## LOC100194135 – Agglutinin domain-containing protein in Zea mays

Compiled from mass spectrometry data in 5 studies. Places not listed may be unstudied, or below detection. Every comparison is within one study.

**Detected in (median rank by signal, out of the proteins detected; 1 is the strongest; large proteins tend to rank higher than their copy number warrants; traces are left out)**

• leaf (Zea mays with Bipolaris maydis); rank 290 of 680 (1 study)
• leaf; rank 650 of 1500 (3 studies, 19 to 900)

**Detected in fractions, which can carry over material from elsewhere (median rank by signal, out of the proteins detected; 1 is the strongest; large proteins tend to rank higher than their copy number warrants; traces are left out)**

• leaf, depleted of abundant proteins; rank 71 of 2100 (1 study)

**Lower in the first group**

• drought (10 days) vs well-watered, in inbred B73 [RuBisCO-depleted leaf extracts of maize inbred B73]: 3.6x (n=3)
• PEG osmotic stress vs control in tolerant line [leaves of popcorn maize seedlings of the osmotic-tolerant inbred line 1824-2]: 32x (n=3)
• PEG osmotic stress vs control in sensitive line [leaves of popcorn maize seedlings of the osmotic-sensitive inbred line 1877-3]: 31x (n=3)